## Homo sapiens TRIM62 – E3 ubiquitin-protein ligase TRIM62 [Q9BVG3]

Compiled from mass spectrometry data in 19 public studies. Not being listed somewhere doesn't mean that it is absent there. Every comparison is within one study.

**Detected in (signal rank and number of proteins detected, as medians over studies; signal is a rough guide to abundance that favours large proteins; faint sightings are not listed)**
  induced neurons  #3000 of 7000 (2 studies, 1700 to 4300)
  COR-L24 cells  #3600 of 8500 (1 study)
  2-cell embryo  #3800 of 6100 (1 study)
  U2OS cells  #4100 of 6700 (1 study)
  blastocyst  #3800 of 5800 (1 study)
  Huh7 cells  #6000 of 11000 (1 study)
  1321N1 cells  #6000 of 11000 (1 study)
  KYSE-270 cells  #5500 of 8300 (1 study)
  SK-MEL-28 cells  #6500 of 11000 (1 study)
  iPSC-derived dopaminergic neurons  #5900 of 8800 (1 study)
  HCT116 cells  #7300 of 11000 (1 study)

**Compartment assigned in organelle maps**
  actin cytoskeleton, cytosol  HEK293 cells
  cytosol  SGBS preadipocytes

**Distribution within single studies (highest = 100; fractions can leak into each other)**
  HCC1419 cells 100, MDA-MB-157 cells 80, HCC1143 cells 70, HCC38 cells 65, down to CAL-51 cells 51
  COR-L24 cells 100, KYSE-270 cells 35

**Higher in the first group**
  5 µM FRB44 vs untreated, in patient-derived GNS166 glioma stem cells cultured as adherent neural stem cell cultures: 1.9x (n=4)
  5 µM FRB56 vs untreated, in patient-derived GNS166 glioma stem cells cultured as adherent neural stem cell cultures: 2.2x (n=4)
  elesclomol with CuCl2 vs vehicle (DMSO), in human HT-1080 fibrosarcoma cells: 1.8x (n=3)
  serum starvation (0.01% FBS, 1 day) vs complete medium, in proliferative early-passage human IMR90 lung fibroblasts: 1.5x (n=3)
  day 1 vs day 0 of neuronal differentiation, in H9 human embryonic stem cells differentiating into induced neurons by NGN2 induction: 1.7x (n=2)
  day 2 vs day 0 of neuronal differentiation, in H9 human embryonic stem cells differentiating into induced neurons by NGN2 induction: 2x (n=2)
  day 4 vs day 0 of neuronal differentiation, in H9 human embryonic stem cells differentiating into induced neurons by NGN2 induction: 1.6x (n=2)
  day 6 vs day 0 of neuronal differentiation, in H9 human embryonic stem cells differentiating into induced neurons by NGN2 induction: 1.8x (n=2); this study has 3 more such comparisons
  day 3 of neuronal differentiation vs undifferentiated iPSCs, in human KOLF2.1J iPSCs differentiated into neurons in culture: 3.1x (n=5)
  abrocitinib 4 weeks vs before treatment, lesional skin, in skin tape strips from adults with moderate-to-severe atopic dermatitis, abrocitinib arm: 1.8x (n=11)
  DOT1L inhibitor plus EZH2 inhibitor vs DMSO, in human SU-DHL-6 diffuse large B cell lymphoma cells: 1.6x (n=4)

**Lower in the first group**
  doxycycline-induced SPG7 E409Q vs uninduced (DMSO), in human HEK cells with inducible His-tagged SPG7: 1.8x (n=5)
  day 28 of neuronal differentiation vs undifferentiated iPSCs, in human KOLF2.1J iPSCs differentiated into neurons in culture: 1.9x (n=5)
  pitavastatin (24 h) vs DMSO, in LacZ-expressing cells, in chronically BRAF-inhibitor adapted human K029A melanoma cells: 1.3x (n=3)
  compound T (48 h) vs DMSO, in human NCI-H660 cells: quantified only in H660 DMSO (n=3)